Homo sapiens OLFM4 Olfactomedin-4

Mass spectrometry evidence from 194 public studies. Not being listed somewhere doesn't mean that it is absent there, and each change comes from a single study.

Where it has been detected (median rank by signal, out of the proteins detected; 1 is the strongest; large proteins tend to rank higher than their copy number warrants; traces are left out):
jejunal enteroids  rank 64 of 6700 (1 study)
low-density neutrophils  rank 63 of 3200 (1 study)
colon organoids  rank 100 of 5400 (2 studies, 98 to 100)
feces  rank 36 of 610 (1 study)
pancreatic tumor epithelium  rank 100 of 3200 (1 study)
pancreatic tumor  rank 140 of 5100 (4 studies, 120 to 200)
neutrophils  rank 130 of 3100 (4 studies, 75 to 420)
blood neutrophils  rank 140 of 3500 (10 studies, middle half 68 to 170)
intestinal epithelial cell monolayers  rank 200 of 5500 (1 study)
liver metastasis  rank 350 of 7000 (1 study)
enteroids  rank 340 of 6300 (1 study)
exocrine pancreas  rank 380 of 5800 (2 studies, 340 to 420)
stool  rank 100 of 370 (1 study)
patient-derived tumoroids  rank 460 of 6600 (1 study)
cerebral thrombus  rank 140 of 530 (1 study)
leukocytes  rank 190 of 880 (1 study)
transplanted colon organoids  rank 460 of 4700 (1 study)
vertebral bone marrow  rank 190 of 760 (1 study)
sputum  rank 260 of 1400 (4 studies, 110 to 700)
saliva (microbial community with Homo sapiens)  rank 300 of 1200 (2 studies, 170 to 420)
saliva  rank 230 of 740 (7 studies, 170 to 470)
intestinal organoids  rank 290 of 1200 (2 studies, 70 to 510)
gingival crevicular fluid (Homo sapiens with microbial community)  rank 420 of 2500 (1 study)
wound fluid  rank 240 of 750 (1 study)
colorectal cancer organoids  rank 700 of 6200 (1 study)
uterine fluid  rank 460 of 2400 (1 study)
municipal wastewater influent (microbial community with Homo sapiens)  rank 900 of 9000 (1 study)
drain fluid  rank 380 of 1500 (1 study)
bronchoalveolar lavage fluid  rank 440 of 2000 (3 studies, 360 to 1300)
colorectal tumor  rank 630 of 4000 (5 studies, 360 to 1100)
pelvis  rank 760 of 5400 (1 study)
surgical drain fluid  rank 430 of 1700 (1 study)
pancreatic tumor stroma  rank 460 of 1900 (1 study)
colorectal adenoma  rank 790 of 5200 (2 studies, 780 to 800)
thrombus  rank 470 of 1800 (2 studies, 240 to 700)
seminal plasma  rank 330 of 780 (1 study)
amniotic fluid  rank 490 of 1700 (2 studies, 460 to 530)
urine  rank 340 of 810 (14 studies, middle half 200 to 410)
bile duct  rank 820 of 4600 (1 study)
vertebra  rank 930 of 5700 (1 study)
jejunal mucosa  rank 1100 of 6400 (1 study)
metastatic pancreatic ductal adenocarcinoma tumor  rank 1100 of 7000 (1 study)
sperm  rank 780 of 3300 (8 studies, middle half 470 to 1100)
skull  rank 890 of 4200 (2 studies, 850 to 930)
ileum  rank 820 of 3500 (1 study)
nasal secretions  rank 520 of 1400 (1 study)
gingival crevicular fluid  rank 450 of 880 (1 study)
tear fluid and conjunctival cells  rank 510 of 1100 (1 study)
prostate  rank 820 of 2500 (2 studies, 400 to 1200)
semen  rank 590 of 1300 (2 studies, 500 to 680)
proximal colon  rank 690 of 1600 (1 study)
exocrine pancreas parenchyma  rank 880 of 2500 (1 study)
blood  rank 1100 of 3400 (1 study)
pelvis bone marrow  rank 1400 of 5500 (1 study)
vertebra bone marrow  rank 1400 of 5400 (1 study)
rectal cancer  rank 1200 of 4000 (1 study)
pancreas  rank 1700 of 6300 (2 studies, 480 to 2800)
gastric cancer cell lines  rank 1800 of 7500 (1 study)
pancreatic ductal adenocarcinoma xenograft (Homo sapiens with Mus musculus)  rank 1200 of 2800 (1 study)
intervertebral disc (Homo sapiens with Mycobacterium tuberculosis)  rank 890 of 1400 (1 study)
kidney  rank 1600 of 4500 (3 studies, 520 to 4100)
oral squamous cell carcinoma  rank 1700 of 4600 (1 study)
skull bone marrow  rank 1600 of 4300 (1 study)
mural thrombus  rank 1000 of 1700 (1 study)
thoracic aorta  rank 2100 of 6800 (1 study)
bronchial epithelial cells  rank 1500 of 3700 (1 study)
ascending colon  rank 1200 of 2300 (1 study)
liver  rank 1800 of 4600 (5 studies, 360 to 3700)
colon mucosa  rank 1700 of 4200 (3 studies, 1100 to 2000)
pancreatic islets  rank 2000 of 5800 (2 studies, 1700 to 2300)
breast  rank 1800 of 4200 (2 studies, 180 to 3300)
skin  rank 1600 of 3400 (3 studies, 820 to 2000)
colon  rank 1900 of 4600 (4 studies, 820 to 2800)
umbilical cord blood  rank 1300 of 2200 (1 study)
urinary bladder  rank 1600 of 3100 (2 studies, 590 to 2600)
SW1463 cells  rank 2700 of 8600 (1 study)
feces (microbial community with Homo sapiens)  rank 1700 of 3000 (1 study)
pancreatic stroma  rank 1400 of 2000 (1 study)
choroid plexus organoids  rank 2600 of 6300 (1 study)
melanoma  rank 2900 of 7300 (1 study)
tear fluid  rank 1900 of 3200 (2 studies)
lung  rank 3000 of 7300 (4 studies, 820 to 3400)
craniopharyngioma  rank 2600 of 5300 (1 study)
head and neck squamous cell carcinoma tumor  rank 3500 of 9200 (1 study)
mobilized peripheral blood CD34+ cells  rank 3900 of 8300 (1 study)
temporal artery  rank 2800 of 4200 (1 study)
nasal mucosa  rank 2700 of 4000 (1 study)
ovarian tumor  rank 3500 of 6400 (1 study)
bone marrow plasma cells  rank 3400 of 5900 (1 study)
carotid atherosclerotic plaque  rank 3000 of 4400 (1 study)
lung tumor  rank 3700 of 6800 (2 studies, 3600 to 3900)
pleura  rank 3400 of 5500 (1 study)
BT-20 cells  rank 4300 of 8100 (1 study)
LS180 cells  rank 7500 of 11000 (1 study)

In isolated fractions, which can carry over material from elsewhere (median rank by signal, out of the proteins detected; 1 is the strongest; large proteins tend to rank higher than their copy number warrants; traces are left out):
RL95-2 cells, extracellular vesicles  rank 5 of 1400 (1 study)
bronchial epithelial cells, mucus  rank 80 of 4000 (1 study)
amniotic fluid, extracellular vesicles  rank 100 of 3400 (3 studies, 91 to 120)
saliva, extracellular vesicles  rank 64 of 900 (2 studies, 52 to 75)
nasal epithelial cells, mucus  rank 140 of 4000 (1 study)
stromal vascular fraction, extracellular vesicles  rank 61 of 390 (1 study)
wound fluid, peptide fraction (<30 kDa filtrate)  rank 92 of 840 (1 study)
MDA-MB-468 cells, culture medium  rank 170 of 2400 (1 study)
urine, extracellular vesicles  rank 130 of 1100 (11 studies, middle half 64 to 210)
neutrophils, neutrophil extracellular traps  rank 110 of 640 (1 study)
blood plasma, extracellular vesicles  rank 200 of 1400 (2 studies, 95 to 310)
DiFi cells, extracellular nanoparticles  rank 220 of 1300 (1 study)
appendix, lysosome-enriched fraction  rank 420 of 2100 (1 study)
A431 cells, culture medium  rank 310 of 1100 (1 study)
ascites, extracellular vesicles  rank 530 of 2900 (1 study)
breast adipose tissue, extracellular vesicles  rank 600 of 2300 (1 study)

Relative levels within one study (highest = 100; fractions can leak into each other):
SUM185PE cells 100, HCC1599 cells 31, MDA-MB-468 cells 30, HCC2157 cells 26, down to BT-549 cells 19
white adipose tissue 100, stromal vascular fraction 76
fractions of DiFi cells: heavy extracellular vesicles 100, non-vesicular fraction 9, extracellular vesicles 2
proximal colon 100, distal colon 44, terminal ileum 43

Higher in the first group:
Crohn's disease affected area vs control [ascending colon biopsies from pediatric patients]: 2.2x (n=32)
Crohn's disease affected area vs non-affected area [ascending colon biopsies from pediatric patients]: 2.9x (n=32)
3 months after liposomal amphotericin B treatment vs active disease before treatment [plasma-derived extracellular vesicles from patients with visceral leishmaniasis]: 2.5x (n=3, technical repeats)
7 days storage vs immediate processing, citrate tube [large extracellular vesicles isolated from blood plasma of healthy adults]: quantified only in Citrate 7 d (n=3)
colon tumour vs non-tumour mucosa [extracellular vesicles isolated from the interstitium of human colon tissue]: 7.3x (n=10)
primary colorectal cancer tumour vs normal colon tissue [formalin-fixed paraffin-embedded tissue from colorectal cancer patients]: 30x (n=16)
colorectal cancer tumor vs adjacent normal tissue [colon tissue from colorectal cancer patients]: 8.2x (n=45)
goblet cells vs stem cells [goblet cells of human colon organoids grown in vitro vs stem cells of human colon organoids grown in vitro]: 2.1x (n=3)
neoplastic parenchyma vs histologically healthy acinar parenchyma [microdissected parenchymal regions of pancreas from pancreatic ductal adenocarcinoma patients]: 5.2x (n=9)
aneurysm tissue without thrombus vs control aorta [infrarenal abdominal aorta tissue from human adults]: 2x (n=5)
basal-out suspension culture vs Matrigel culture, both in differentiation medium for 6 days [human jejunal enteroids derived from adult stem cells]: 4.8x (n=4)
hepatocellular carcinoma tumor vs adjacent non-tumorous liver [immune cell-depleted cell pellets (tumor, hepatocyte and stromal cells) from liver tissue of patients with hepatocellular carcinoma]: 4x (n=29)
2 days after wounding vs 1 day after wounding [full-thickness skin biopsies from leg wounds of healthy older adults]: 4.7x (n=14)
7 days after wounding vs 1 day after wounding [full-thickness skin biopsies from leg wounds of healthy older adults]: 2.7x (n=14)
periprosthetic joint infection vs non-infectious arthroplasty failure [sonicate fluid from arthroplasty components removed at revision surgery from people]: 12x (n=24)
reconditioning with whole blood vs decellularized [tissue-engineered human veins]: 3.6x (n=15)

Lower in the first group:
adrenocortical tumour vs normal adrenal tissue [adrenal gland tissue from children]: 1.7x (n=32)
triple-negative breast tumor vs matched adjacent non-tumor tissue [surgically resected breast tissue from patients with triple-negative breast cancer]: 4.4x (n=9)
ancestral SARS-CoV-2 (3 days) vs UV-inactivated ancestral virus [human Calu-3 lung adenocarcinoma cells]: 1.4x (n=3)
alpha variant SARS-CoV-2 (3 days) vs not infected [human Calu-3 lung adenocarcinoma cells]: 1.7x (n=3)
alpha variant SARS-CoV-2 (7 days) vs not infected [human Calu-3 lung adenocarcinoma cells]: 1.6x (n=3)
apical-out suspension culture vs Matrigel culture, both in differentiation medium for 6 days [human jejunal enteroids derived from adult stem cells]: 6.5x (n=4)
recipients 4 weeks after transplantation vs donors before transplantation [urine of people in living kidney transplantation]: 1.5x (n=23)

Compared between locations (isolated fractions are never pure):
adipocyte-fraction EVs vs stromal vascular fraction EVs [Homo sapiens extracellular vesicles]: 28x lower (n=11)
immune-enriched vs tumor-enriched cellular neighborhood [archival FFPE triple-negative breast cancer tissue, laser-microdissected cellular neighborhoods]: quantified only in immune-enriched (n=4)
supermeres vs extracellular vesicle pellet, 2D culture [conditioned medium of human DiFi colorectal cancer cells]: 3.7x lower (n=3)
supermeres vs extracellular vesicle pellet, 3D culture [conditioned medium of human DiFi colorectal cancer cells]: 4.7x lower (n=3)
heavy EVs vs small EVs [conditioned medium of human DiFi colorectal cancer cells grown in a 3D hollow-fiber bioreactor]: 95x higher (n=4)
non-vesicular fraction vs small EVs [conditioned medium of human DiFi colorectal cancer cells grown in a 3D hollow-fiber bioreactor]: 4.3x higher (n=4)